**Serum metabolites of high-fat-diet-fed control mice (Mus musculus)**

Serum was collected from the tails of control mice fed a high-fat diet and housed at room temperature, then extracted with methanol and measured with a targeted LC-MS/MS panel. These mice were the controls in a study of brown-fat-specific deletion of the mitochondrial branched-chain amino acid carrier SLC25A44 (MBC). That carrier lets brown adipocytes use leucine, isoleucine and valine as nitrogen donors for glutamate, alanine, N-acetyl amino acids and glutathione. The panel covers organic acids, fatty acids, nucleotides and their breakdown products, bile acids, and N-acyl amino acids and taurines.

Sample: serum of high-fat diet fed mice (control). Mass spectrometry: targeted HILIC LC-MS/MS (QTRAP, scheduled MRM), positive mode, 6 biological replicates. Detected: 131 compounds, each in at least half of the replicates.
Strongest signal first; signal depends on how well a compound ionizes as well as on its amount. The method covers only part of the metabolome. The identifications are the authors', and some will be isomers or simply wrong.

1. Citric acid or Isocitric acid
2. Palmitic acid
3. Stearic acid
4. Taurine
5. Malic acid
6. Lactic acid
7. Gluconic acid
8. Uric acid
9. Pseudouridine
10. DHA
11. 2-Oxoglutaric acid
12. HETE
13. Aconitic acid
14. Indoxyl sulfate
15. Citrulline
16. AMP
17. Inosine
18. Pantothenic acid
19. Arachidonic acid
20. Orotic acid
21. Glycerol 3-phosphate
22. Glutamic acid
23. Allantoin
24. 2-Hydroxyglutaric acid
25. Xanthine
26. Taurocholic acid
27. N-Acetylaspartic acid
28. Indole-3-lactic acid
29. Uridine
30. 3-Hydroxybutyric acid
31. N-Acetylglycine
32. Succinic acid or Methylmalonic acid
33. Hypoxanthine
34. N-Acetylhistidine
35. Linoleic acid
36. Kynurenic acid
37. N-Acetylglutamic acid
38. Aspartic acid
39. Mevalonic acid
40. Xanthurenic acid
41. N-Acetylglutamine
42. Uracil
43. Pyruvic acid
44. N-Acetylisoleucine
45. Glutathione
46. Glycocholic acid
47. Dihydroxyacetone phosphate or Glyceraldehyde 3-phosphate
48. Butyric acid
49. N-Acetylalanine
50. Phosphocreatine
51. Quinolinic acid
52. 1,5-Anhydroglucitol or 1-Deoxyglucose
53. Saccharopine
54. 2'-Deoxyuridine
55. Taurodeoxycholic acid or Taurochenodeoxycholic acid
56. Oxaloacetic acid
57. Xanthosine
58. Hydroxyphenylpyruvic acid
59. Bilirubin
60. N-Oleoyl proline
61. N-Acetylmethionine
62. Glutathione disulfide
63. 2-Aminoadipic acid
64. Malonic acid
65. Fumaric acid
66. UDP-glucose or UDP-galactose
67. Kynurenine
68. Deoxycholic acid
69. Citraconic acid
70. Thyroxine
71. 2-Hydroxybutyric acid
72. EPA
73. Cholic acid
74. N-Linolenoyl phenylalanine
75. N-Oleoyl glutamine
76. 2-Oxoisovaleric acid
77. Hippuric acid
78. N-Oleoyl taurine
79. Glycochenodeoxycholic acid
80. UDP-N-acetylglucosamine
81. N-Arachidonoyl taurine
82. N-Palmitoyl taurine
83. Adipic acid
84. Anthranilic acid
85. Oxalic acid
86. Glyceric acid
87. 5-Methyltetrahydrofolic acid
88. Pyroglutamic acid
89. 11,12-EET
90. Dihomo-gamma-linolenoyl ethanolamide
91. ADP
92. Indole-3-propionic acid
93. Thymidine
94. Acetoacetic acid
95. Triiodothyronine
96. N-Oleoyl glycine
97. S-Adenosylhomocysteine
98. N-Oleoyl leucine
99. DiHOME
100. 12-Oxo-ETE
101. Homogentisic acid
102. 8,9-EET
103. N-Oleoyl asparagine
104. 20-Hydroxy-N-arachidonoyl taurine
105. N-Oleoyl glutamic acid
106. N-Oleoyl serine
107. 5-Oxo-ETE
108. N-Oleoyl phenylalanine
109. Indole-3-carboxylic acid
110. cAMP
111. N-Palmitoyl phenylalanine
112. N-Docosanoyl taurine
113. N-Oleoyl isoleucine
114. N-Linoleoyl phenylalanine
115. N-Oleoyl methionine
116. 14,15-EET
117. IMP
118. N-Behenoyl phenylalanine
119. CDP-choline
120. 5,6-EET
121. N-Arachidonoyl dopamine
122. N-Oleoyl tyrosine
123. Oleamide
124. N-Lignoceroyl taurine
125. ATP
126. Adenine
127. N-Nervonoyl taurine
128. N-Acetylvaline
129. N-Acetylglucosamine
130. N-Arachidonoyl phenylalanine
131. N-Oleoyl dopamine

Citrate or isocitrate ranks first, followed by the long-chain fatty acids palmitate and stearate and then taurine, malate and lactate. This fits a panel weighted toward acidic metabolites, and the major serum amino acids and glucose are largely outside it. In a targeted assay the signal depends on each compound's ionization and chosen transition, so ranks between different metabolites only loosely reflect their concentrations.